Fjoh_2814 (Proline dehydrogenase) in Flavobacterium johnsoniae

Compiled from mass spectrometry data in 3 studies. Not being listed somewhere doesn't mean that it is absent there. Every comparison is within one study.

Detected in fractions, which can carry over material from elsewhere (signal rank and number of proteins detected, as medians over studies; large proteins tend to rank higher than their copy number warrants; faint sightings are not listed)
* cultured cells, membranes; rank 130 of 1700 (2 studies, 110 to 150)
* cultured cells, soluble fraction; rank 170 of 2400 (1 study)
* cultured cells, outer membrane; rank 170 of 1800 (1 study)
* cultured cells, culture medium; rank 310 of 1200 (1 study)